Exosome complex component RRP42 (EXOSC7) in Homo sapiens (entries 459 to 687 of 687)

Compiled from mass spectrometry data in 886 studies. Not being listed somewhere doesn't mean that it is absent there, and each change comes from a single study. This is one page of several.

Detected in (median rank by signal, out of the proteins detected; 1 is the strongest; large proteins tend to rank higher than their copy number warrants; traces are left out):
* soleus muscle — rank 3200 of 5800 (1 study)
* enteroids — rank 3300 of 6300 (1 study)
* heart left ventricle — rank 3100 of 5600 (2 studies, 1900 to 4400)
* KGN cells — rank 2700 of 4100 (3 studies, 2400 to 3400)
* NCI-H660 cells — rank 4100 of 9500 (1 study)
* liver endothelial cells — rank 3900 of 8400 (1 study)
* hESC-derived organoids — rank 3600 of 7200 (1 study)
* HPAC cells — rank 3300 of 6100 (1 study)
* IGROV1 cells — rank 3000 of 5200 (1 study)
* TT cells — rank 3800 of 8100 (1 study)
* kidney endothelial cells — rank 3900 of 8500 (1 study)
* SiHa cells (Homo sapiens with Human papillomavirus type 16) — rank 2700 of 3900 (1 study)
* Hs 578T cells — rank 3200 of 5600 (2 studies, 2800 to 3600)
* KMS-34 cells — rank 2900 of 4700 (1 study)
* D283 Med cells — rank 4200 of 9600 (1 study)
* MDA-MB-415 cells — rank 2700 of 4000 (1 study)
* BeWo b30 cells — rank 2700 of 4000 (1 study)
* cardiac endothelial cells — rank 3900 of 8400 (1 study)
* monocyte-derived macrophages — rank 3300 of 5900 (3 studies, 920 to 3800)
* iPSC-derived retinal pigment epithelium — rank 3800 of 7600 (1 study)
* Ewing sarcoma cells — rank 3700 of 7300 (1 study)
* dermal fibroblasts — rank 3300 of 5800 (5 studies, 1500 to 4400)
* intermediate monocytes — rank 2800 of 4100 (1 study)
* ME-1 cells — rank 3300 of 5800 (1 study)
* keratinocytes — rank 3000 of 4600 (2 studies, 2500 to 3400)
* retinal pigment epithelium — rank 3700 of 7100 (1 study)
* foreskin fibroblasts — rank 3700 of 7200 (1 study)
* VCaP cells — rank 3500 of 6300 (2 studies, 2600 to 4400)
* cardiac organoids — rank 3600 of 6600 (1 study)
* LM2 cells — rank 3800 of 7400 (1 study)
* osteoblasts — rank 3700 of 7100 (1 study)
* liver metastasis — rank 3700 of 7000 (1 study)
* induced neurons — rank 3500 of 6200 (5 studies, 1900 to 4700)
* SCaBER cells — rank 3300 of 5400 (1 study)
* liver — rank 3300 of 5200 (4 studies, 2700 to 3500)
* vertebra — rank 3400 of 5700 (1 study)
* ovarian tumor — rank 3900 of 7300 (3 studies, 3700 to 4000)
* breast tumor — rank 3200 of 4900 (3 studies, 2700 to 3200)
* LGG275 astrocytoma cells — rank 3300 of 5300 (1 study)
* MM6 cells — rank 3500 of 5900 (1 study)
* lung microvascular endothelial cells — rank 3100 of 4600 (1 study)
* blood outgrowth endothelial cells — rank 4200 of 8300 (1 study)
* skin — rank 3200 of 4800 (3 studies, 2100 to 3300)
* differentiated neural progenitor cells — rank 3600 of 5900 (1 study)
* HFFF2 cells — rank 3800 of 6700 (1 study)
* ARPE-19 cells — rank 4300 of 8300 (1 study)
* bronchial epithelial cells (Homo sapiens with Severe acute respiratory syndrome-related coronavirus) — rank 3400 of 5400 (1 study)
* ERα-CALUX cells — rank 3200 of 4700 (1 study)
* liver sinusoidal endothelial cells — rank 3900 of 6800 (1 study)
* bone marrow plasma cells — rank 3600 of 5900 (1 study)
* bronchial epithelial cells (Homo sapiens with Severe acute respiratory syndrome coronavirus 2) — rank 3500 of 5400 (1 study)
* BT-20 cells — rank 4300 of 8100 (1 study)
* proximal tubular epithelial cells — rank 3800 of 6400 (1 study)
* low-grade serous ovarian carcinoma cell lines — rank 3600 of 5500 (1 study)
* colon goblet cells — rank 4000 of 6800 (1 study)
* jejunal mucosa — rank 3900 of 6400 (1 study)
* HEL cells — rank 3600 of 5500 (1 study)
* organotypic epidermis — rank 4000 of 6700 (1 study)
* pancreas — rank 4000 of 6300 (2 studies, 3900 to 4000)
* valve interstitial cells — rank 4400 of 7600 (1 study)
* bronchial epithelial cells — rank 3700 of 5500 (1 study)
* skin tumor — rank 4100 of 6500 (1 study)
* KM12SM cells — rank 4200 of 6700 (1 study)
* cortical organoids — rank 4000 of 6100 (1 study)
* head and neck squamous cell carcinoma tumor — rank 4900 of 9200 (1 study)
* kidney tubulointerstitium — rank 4300 of 6800 (1 study)
* JHOC-5 cells — rank 4300 of 6900 (2 studies, 3500 to 5100)
* RCC4 cells — rank 4100 of 6300 (1 study)
* iPSC-derived microglia — rank 4300 of 6700 (2 studies, 4100 to 4400)
* HFFF-TERT fibroblasts (Homo sapiens with human cytomegalovirus) — rank 4000 of 5800 (1 study)
* breast — rank 4200 of 6600 (2 studies, 3400 to 5100)
* jejunal enterocytes — rank 4100 of 6200 (1 study)
* MD55A3 cells — rank 4700 of 7700 (1 study)
* hepatic stellate cells — rank 4400 of 6400 (1 study)
* KM12C cells — rank 4700 of 6800 (1 study)

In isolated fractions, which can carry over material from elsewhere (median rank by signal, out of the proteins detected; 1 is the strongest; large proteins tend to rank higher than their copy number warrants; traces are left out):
* Huh7 cells, nucleus — rank 550 of 4200 (1 study)
* HCT116 cells, nucleoli — rank 270 of 970 (1 study)
* U2OS cells, microtubule-enriched residue — rank 510 of 2800 (1 study)
* ASC52telo cells, extracellular vesicles — rank 630 of 3700 (1 study)
* BEAS-2B cells, nucleus — rank 660 of 3600 (1 study)
* RPE1 cells, chromatin — rank 760 of 4600 (1 study)
* HEK293 cells, Sarkosyl-soluble fraction — rank 660 of 3300 (1 study)
* HAP1 cells, nucleus — rank 570 of 2400 (1 study)
* MDA-MB-231 cells, nucleus — rank 840 of 4600 (1 study)
* foreskin fibroblasts, nucleus — rank 900 of 4500 (1 study)
* HEK293F cells, nucleus — rank 980 of 5100 (1 study)
* HCT116 cells, nucleus — rank 820 of 3500 (2 studies, 440 to 1200)
* HEK293T cells, REEP5-positive ER membrane vesicles — rank 840 of 3700 (1 study)
* fibroblasts, nucleus — rank 1100 of 6600 (1 study)
* U2OS cells, chromatin — rank 850 of 3600 (2 studies, 700 to 990)
* fibroblasts, nucleus (Homo sapiens with Murine respirovirus) — rank 1200 of 6600 (1 study)
* LS1034 cells, culture medium — rank 1200 of 5700 (1 study)
* KBM-7 cells, chromatin — rank 900 of 3200 (1 study)
* SW480 cells, culture medium — rank 1200 of 5100 (1 study)
* MDA-MB-231 cells, membranes — rank 1100 of 4300 (1 study)
* naive pluripotent stem cells, chromatin — rank 1400 of 5600 (1 study)
* iPSC-derived cardiac fibroblast matrix, decellularized extracellular matrix — rank 1500 of 5700 (1 study)
* HEK293T cells, microsomes — rank 1800 of 6400 (1 study)

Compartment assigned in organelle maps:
* nucleus — U2OS cells, NCI-H1975 cells, NCI-H2009 cells, NCI-H727 cells, Flp-In 293 cells, HEK293 cells, THP-1 cells
* high-density nucleosol, including ribosome — HCC827 cells, MCF7 cells, NCI-H322 cells, U251 cells

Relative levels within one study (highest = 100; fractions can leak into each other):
* RKO cells 100, induced pluripotent stem cells 46, HT-29 cells 32
* KG-1a cells 100, OCI-AML2 cells 92, KG-1 cells 91, OCI-AML5 cells 86, down to MM6 cells 33
* A375 cells 100, RPMI-7951 cells 98, SH-4 cells 57, G-361 cells 57, down to SK-MEL-1 cells 48
* KYSE-270 cells 100, SU.86.86 cells 82, COR-L24 cells 31, TT cells 27
* induced pluripotent stem cells 100, iPSC-derived endothelial cells 36, HUVEC 21
* HepG2 cells 100, HuH-1 cells 97, HLE cells 93, HuH-6 cells 81, down to SNU-387 cells 30
* Panc 10.05 cells 100, SW1990 cells 82, MIA PaCa-2 cells 61, AsPC-1 cells 59, down to HPAC cells 27
* HepG2 cells 100, HuH-1 cells 97, PH5CH-LTm cells 96, HLE cells 93, down to SNU-387 cells 30
* fractions of HEK293T cells: REEP5-positive ER membrane vesicles 100, microsomes 42, whole 38
* fractions of HEK293T cells: SEC61b-positive ER membrane vesicles 100, microsomes 67, whole 50

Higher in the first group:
* HCMV infection (72 h) vs mock, in ZAP knockout cells, in human HFF-1 foreskin fibroblasts: 1.6× (n=4)
* iPSC 201B7 vs parental dermal fibroblasts, in human induced pluripotent stem cells 201B7 vs human dermal fibroblasts HDF1388 in culture: 2.6× (n=3)
* chronic BRAF-inhibitor resistant vs parental, both DMSO-treated, in human K029A melanoma cells: 1.6× (n=3)
* heat shock (0 h recovery) vs mock shock, in NP-40-soluble proteins of human K562 cells: 1.3× (n=3)
* heat shock (1 h recovery) vs mock shock, in NP-40-soluble proteins of human K562 cells: 1.3× (n=3)
* hepatocellular carcinoma tumor vs adjacent non-tumor tissue, in liver tissue from patients with hepatocellular carcinoma: 1.6× (n=124)
* lymphocyte-rich hepatocellular carcinoma vs adjacent normal tissue, in formalin-fixed paraffin-embedded liver tissue from patients with hepatocellular carcinoma: 1.7× (n=13)
* formalin-fixed paraffin-embedded vs fresh frozen preservation, in WHO grade I meningioma tumour tissue from patients: 2.1× (n=8)
* 48 h after enzymatic dissociation vs undissociated monolayer, in human induced pluripotent stem cell-derived retinal pigment epithelium monolayers: 1.4× (n=3)
* chronic vs acute stimulation at day 6, in in vitro stimulated primary human T cells: 1.6× (n=3)
* chronic vs acute stimulation at day 8, in in vitro stimulated primary human T cells: 1.9× (n=3)

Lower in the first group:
* 6 Gy irradiation (48 h) vs untreated, in PBRM1 knockout cells, in human 1BR3-hTERT immortalized fibroblasts: 1.3× (n=2)
* PeS-9 (4 µM, 48 h) vs DMSO vehicle, in human 22Rv1 prostate cancer cells: 1.6× (n=3)
* osteogenic induction for 14 days vs growth medium (day 0), mock control cells, in human ASC/TERT1 adipose-derived mesenchymal stem cells carrying an empty vector: 1.6× (n=3)
* osteogenic induction for 14 days vs growth medium (day 0), control shRNA cells, in human ASC/TERT1 adipose-derived mesenchymal stem cells carrying a control shRNA vector: 1.8× (n=3)
* EBV infection (7 days) vs uninfected, in primary B cells isolated from human peripheral blood and cultured: 1.3× (n=3)
* EBV infection (14 days) vs uninfected, in primary B cells isolated from human peripheral blood and cultured: 1.4× (n=3)
* EBV infection (28 days) vs uninfected, in primary B cells isolated from human peripheral blood and cultured: 1.4× (n=3)
* cortical organoids (IDMA medium) vs undifferentiated iPSCs, in 10-week cortical organoids differentiated from human induced pluripotent stem cells vs human induced pluripotent stem cells (UCLiOO017-A-1 line): 2.7× (n=3)
* cortical organoids (BrainPhys medium) vs undifferentiated iPSCs, in 10-week cortical organoids differentiated from human induced pluripotent stem cells vs human induced pluripotent stem cells (UCLiOO017-A-1 line): 4.8× (n=3)
* STM METTL3 inhibitor vs DMSO, in cultured human cells: 1.4× (n=4)
* 3D bioreactor vs 2D plate culture, exomeres, in conditioned medium of human DiFi colorectal cancer cells: quantified only in Exomere 2D (n=3)
* 3D bioreactor vs 2D plate culture, supermeres, in conditioned medium of human DiFi colorectal cancer cells: quantified only in Supermere 2D (n=3)
* heat shock vs control, in crude chromatin fraction of human HEK293 cells: 1.6× (n=3)
* heat shock followed by recovery vs control, in crude chromatin fraction of human HEK293 cells: 1.8× (n=3)
* miR-940 overexpression vs control pre-miR transfection, in human HT-1080 fibrosarcoma cells: 1.8× (n=4)
* ionizing radiation-induced senescence vs proliferating cells, in human hTERT RPE-1 retinal pigment epithelial cells: 2.9× (n=4)
* day 7 vs day 0 of differentiation, in human imBMEP-A immortalized bone marrow erythroid progenitor cells: 2.4× (n=8)
* replicative senescent vs proliferative, in NP-40-soluble fraction of human IMR90 lung fibroblasts: 1.6× (n=4)
* Inflachromene (5 days) vs untreated, in proliferative early-passage human IMR90 lung fibroblasts: 1.6× (n=3)
* induced hepatocytes vs iPSCs, both control, in induced hepatocytes differentiated from human iPSCs in culture vs human induced pluripotent stem cells: 1.6× (n=5)
* Ngn2-induced neurons (18 days) vs hiPSCs, in human hiPSC-derived Ngn2-induced neurons vs human hiPSCs: 4.7× (n=2)
* day 1 vs day 0 of neuronal differentiation, in H9 human embryonic stem cells differentiating into induced neurons by NGN2 induction: 1.4× (n=2)
* day 4 vs day 0 of neuronal differentiation, in H9 human embryonic stem cells differentiating into induced neurons by NGN2 induction: 1.3× (n=2)
* day 6 vs day 0 of neuronal differentiation, in H9 human embryonic stem cells differentiating into induced neurons by NGN2 induction: 1.4× (n=2)
* day 8 vs day 0 of neuronal differentiation, in H9 human embryonic stem cells differentiating into induced neurons by NGN2 induction: 1.5× (n=2); this study has 2 more such comparisons
* day 7 of neuronal induction vs undifferentiated iPSCs, in human iPSC-derived cells carrying doxycycline-inducible NGN2, cultured feeder-free: 2.4× (n=3)
* day 14 of neuronal induction vs undifferentiated iPSCs, in human iPSC-derived cells carrying doxycycline-inducible NGN2, cultured feeder-free: 3× (n=3)
* day 60 vs day 5 of maturation, wild type, in human iPSC-derived cardiomyocytes: 5× (n=3)
* day 60 vs day 5 of maturation, cTnC D65A mutant, in human iPSC-derived cardiomyocytes: 8.6× (n=3)
* iPSC-derived endothelial cells (day 21) vs undifferentiated iPSCs, in human iPSC-derived endothelial cells vs human induced pluripotent stem cells: 2.5× (n=3)
* day 17 of differentiation vs day 0, in human induced pluripotent stem cells differentiated into keratinocytes in culture: 1.8× (n=5)
* day 7 of neuronal differentiation vs undifferentiated iPSCs, in human KOLF2.1J iPSCs differentiated into neurons in culture: 1.7× (n=5)
* day 10 of neuronal differentiation vs undifferentiated iPSCs, in human KOLF2.1J iPSCs differentiated into neurons in culture: 2.3× (n=5)
* day 14 of neuronal differentiation vs undifferentiated iPSCs, in human KOLF2.1J iPSCs differentiated into neurons in culture: 2.7× (n=5)
* day 21 of neuronal differentiation vs undifferentiated iPSCs, in human KOLF2.1J iPSCs differentiated into neurons in culture: 3.8× (n=5)
* day 28 of neuronal differentiation vs undifferentiated iPSCs, in human KOLF2.1J iPSCs differentiated into neurons in culture: 3.7× (n=5)
* day 4 of differentiation vs day 0 iPSCs, in human Ff-I01 iPSCs differentiated into hepatocyte-like cells in 2D culture: 1.5× (n=2)
* day 11 of differentiation vs day 0 iPSCs, in human Ff-I01 iPSCs differentiated into hepatocyte-like cells in 2D culture: 1.4× (n=3)
* day 13 of differentiation vs day 0 iPSCs, in human Ff-I01 iPSCs differentiated into hepatocyte-like cells in 2D culture: 2× (n=3)
* day 17 of differentiation vs day 0 iPSCs, in human Ff-I01 iPSCs differentiated into hepatocyte-like cells in 2D culture: 2.4× (n=2)
* day 21 of differentiation vs day 0 iPSCs, in human Ff-I01 iPSCs differentiated into hepatocyte-like cells in 2D culture: 2.6× (n=3)
* basal-out suspension culture vs Matrigel culture, both in differentiation medium for 6 days, in human jejunal enteroids derived from adult stem cells: 1.6× (n=4)
* apical-out suspension culture vs Matrigel culture, both in differentiation medium for 6 days, in human jejunal enteroids derived from adult stem cells: 2.7× (n=4)
* differentiation day 3 (72 h) vs proliferating myoblasts (day -1), in immortalized human KM155C25 skeletal muscle satellite cells: 1.4× (n=3)
* differentiation day 4 (96 h) vs proliferating myoblasts (day -1), in immortalized human KM155C25 skeletal muscle satellite cells: 1.3× (n=3)
* 10 nM R1881 vs ethanol vehicle, in human LNCaP cells grown in charcoal-stripped serum medium: 2× (n=3)
* day 15 of differentiation vs day 0, wild type, in human LUHMES cells differentiated towards neurons in culture: 2.8× (n=3)
* TGF-β1 (10 days) vs untreated, in human MCF10A cells: 1.3× (n=2)
* palbociclib (7 days) vs DMSO, in serum-containing medium, in human MDA-MB-231 breast cancer cells: 2.3× (n=2)
* palbociclib (7 days) vs DMSO, serum-free medium for the last 24 h, in human MDA-MB-231 breast cancer cells: 2× (n=3)
* radioresistant vs parental (radiosensitive), in human MDA-MB-231 triple-negative breast cancer cells: 1.7× (n=3)
* PMA (96 h) vs untreated, in human MO3.13 oligodendroglial cell line: 1.5× (n=3)
* IGF1 supplementation vs none, day 9 of differentiation, in primary human myotubes differentiated in culture from skeletal muscle myoblasts in serum-free medium: 2.1× (n=4)
* IGF1 supplementation vs none, day 10 of differentiation, in primary human myotubes differentiated in culture from skeletal muscle myoblasts in serum-free medium: 2× (n=4)
* day 10 vs day 1 of differentiation, with IGF1, in primary human myotubes differentiated in culture from skeletal muscle myoblasts in serum-free medium: 2.5× (n=4)
* day 59 duct-like organoids vs day 13 pancreatic progenitors, in pancreatic cells differentiated in vitro from human embryonic stem cell line HUES8: 1.5× (n=3)
* PC3 prostate cancer cells vs benign RWPE-1 cells, both in MEM, in human PC3 prostate cancer cells vs human RWPE-1 benign prostate epithelial cells: 2.6× (n=3)
* day 3 vs day 0 of neuronal induction, 2D culture, in human ReNcell neural stem cells differentiated into neurons: 1.8× (n=2)
* day 8 vs day 0 of neuronal induction, 2D culture, in human ReNcell neural stem cells differentiated into neurons: 2.9× (n=2)
* day 18 vs day 0 of neuronal induction, 2D culture, in human ReNcell neural stem cells differentiated into neurons: 2.9× (n=2)
* day 3 vs day 0 of neuronal induction, 3D culture, in human ReNcell neural stem cells differentiated into neurons: 1.8× (n=2); this study has 2 more such comparisons
* palbociclib 6 days vs 2 days, in human RPE1 cells arrested in G1 with palbociclib: 1.5× (n=3)
* palbociclib alone (enlarged) vs palbociclib plus Torin1 for 6 days, in human RPE1 cells arrested in G1 with palbociclib: 1.4× (n=3)
* differentiated vs undifferentiated, wild type, in human SH-SY5Y neuroblastoma cells: 1.6× (n=3)
* retinoic acid in 3% FBS for 6 days vs undifferentiated, in human SH-SY5Y neuroblastoma cells: 1.8× (n=3)
* differentiation for 10 days vs undifferentiated, wild type, in human SH-SY5Y neuroblastoma cells: 1.5× (n=3)
* TNF plus cycloheximide (24 h) vs before treatment, in culture supernatant of human THP-1 cells: 1.8× (n=4)
* aging vs control, in human WI-38 fibroblast cells: 2.7×

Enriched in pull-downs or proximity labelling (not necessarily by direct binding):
* Sid bait pull-down vs resin without bait, untreated cells, in Sid-bait resin pull-downs from human cultured cells: quantified only in untreated, Sid (n=3)
* Sid bait pull-down vs resin without bait, monensin-treated cells, in Sid-bait resin pull-downs from human cultured cells: quantified only in monensin, Sid (n=3)
* biotin labeling vs no biotin, both after bafilomycin A1 pretreatment, in streptavidin pull-downs from human cells expressing miniTurbo-OPTN-GFP: 6.7× (n=4)
* ADAR1 p110 wild-type bait vs GFP control bait, no interferon, in tagged-bait pull-downs from human Flp-In T-REx 293 cells: quantified only in p110 WT untreated (n=3)
* ADAR1 p150 wild-type bait vs GFP control bait, no interferon, in tagged-bait pull-downs from human Flp-In T-REx 293 cells: quantified only in p150 WT untreated (n=2)
* full-length RNPS1-TurboID vs NLS-TurboID control, in streptavidin pull-downs of biotinylated proteins from human HEK293 Flp-In T-REx cells expressing FLAG-TurboID constructs: 4× (n=4)
* EHMT2-BirA*Flag pull-down vs BirA*Flag alone, in streptavidin pull-downs from human HEK293 cells: 10× (n=3)
* TTC33-EGFP pull-down vs non-tagged control, in anti-GFP pull-downs from human HEK293-derived cells: quantified only in TTC33-EGFP (n=3)
* P525L eGFP-FUS co-IP vs FLAG-eGFP control co-IP, in anti-GFP co-IPs from human HEK293T cells expressing eGFP-tagged proteins: quantified only in P525L FUS (n=3)
* StrepII-GIGYF2 pull-down vs mock transfection beads, in StrepII pull-downs from human HEK293T cells: 3.9× (n=3)
* StrepII-GIGYF2 pull-down with RNase A vs mock transfection beads, in StrepII pull-downs from human HEK293T cells: 3.8× (n=3)
* GFP-TRIB3 pull-down vs GFP alone, in anti-GFP pull-downs from human HEK293T cells transiently expressing GFP-fusion proteins: quantified only in TRIB3 WT (n=3)
* GFP-TRIB3 C-terminal deletion pull-down vs GFP alone, in anti-GFP pull-downs from human HEK293T cells transiently expressing GFP-fusion proteins: quantified only in TRIB3 dC (n=3)
* nucleosome pull-down vs empty beads, in streptavidin-bead pull-downs from human HEK293T cell lysate: 13× (n=3)
* CEP70 CC1-2 fragment pull-down vs RAF1 control pull-down, in anti-FLAG pull-downs from human HEK293T cells transfected with N-terminal Strep-Flag-tagged constructs: 8.7× (n=6)
* K1 anti-dsRNA antibody pull-down vs control, after RNase T1 treatment, in anti-dsRNA antibody pull-downs from RNase T1-treated human HEK293T cell lysate: 4.1× (n=4)
* SpCas9-Flag pull-down vs empty-vector control pull-down, in anti-FLAG pull-downs from human MDA-MB-231 cells: 9× (n=3)
* poly(I:C) vs poly(C), in nucleic acid affinity pull-downs from lysates of human THP-1 cells: 2.4× (n=4)
* TurboID-TAp53β pull-down vs TurboID alone, in streptavidin pull-downs from human U2OS Flp-In T-REx cells expressing TurboID fusions, induced with tetracycline for 24 h: 5.5× (n=3)
* TurboID-Δ133p53α pull-down vs TurboID alone, in streptavidin pull-downs from human U2OS Flp-In T-REx cells expressing TurboID fusions, induced with tetracycline for 24 h: 3× (n=3)
* TurboID-Δ133p53β pull-down vs TurboID alone, in streptavidin pull-downs from human U2OS Flp-In T-REx cells expressing TurboID fusions, induced with tetracycline for 24 h: 2.3× (n=3)
* TurboID-Δ40p53α pull-down vs TurboID alone, in streptavidin pull-downs from human U2OS Flp-In T-REx cells expressing TurboID fusions, induced with tetracycline for 24 h: 5.3× (n=3)
* ARID1A antibody pull-down vs IgG control, in anti-ARID1A co-immunoprecipitations from human UROtsa urothelial cells: 5.2× (n=3)

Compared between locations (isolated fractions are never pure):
* nucleus vs cytoplasm in mock-infected cells, in Homo sapiens cultured cells: 25× higher (n=4)
* supermeres vs extracellular vesicle pellet, 2D culture, in conditioned medium of human DiFi colorectal cancer cells: 3.8× higher (n=3)
* foreskin fibroblasts vs H9 embryonic stem cells, in Homo sapiens: 1.3× lower (n=3)
* foreskin fibroblasts vs HS980 embryonic stem cells, in Homo sapiens: 1.5× lower (n=3)
* nuclear vs cytoplasmic fraction, mock-infected, in Homo sapiens foreskin fibroblasts: 11× higher (n=3)
* immortalized HCMEC/D3 cells vs primary HBMVEC, in Homo sapiens: 2× higher (n=3)
* nuclear fraction vs cytoplasmic fraction, in Homo sapiens HEK293F cells: 3.3× higher (n=4)
* HT-29 cells vs iPSCs, in Homo sapiens: 1.4× lower (n=3)
* HUVECs vs iPSCs, in Homo sapiens: 3.9× lower (n=3)
* CD44-negative GLAST-negative oligodendrocyte-like cells vs CD44-positive GLAST-positive astrocyte-like cells, in sorted cells of the IDH1-mutant astrocytoma-derived line LGG275 after growth factor withdrawal: 1.7× higher (n=3)
* hSYN1::dTomato+ neurons vs SOX2::EGFP+ progenitors at day 40, in Homo sapiens: 1.5× lower (n=3)
* RKO cells vs iPSCs, in Homo sapiens: 2.2× higher (n=3)
* skull vs pelvis, in Homo sapiens: 1.6× lower (n=15)

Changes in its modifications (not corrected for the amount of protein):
* S177 phosphorylation (Q15024): MRTX1257 (72 h) vs DMSO, in human NCI-H358 lung cancer cells: 1.8× lower (n=4)
* S177 phosphorylation (Q15024): activation for 18 h vs unstimulated, in human Jurkat T cells: 2× lower (n=3)
* S177 phosphorylation (Q15024): 4 days vs 0 min of differentiation, in human pluripotent stem cells differentiating into cerebral organoids: 1.9× higher (n=4)
* S177 phosphorylation (Q15024): 8 days vs 0 min of differentiation, in human pluripotent stem cells differentiating into cerebral organoids: 1.9× higher (n=4)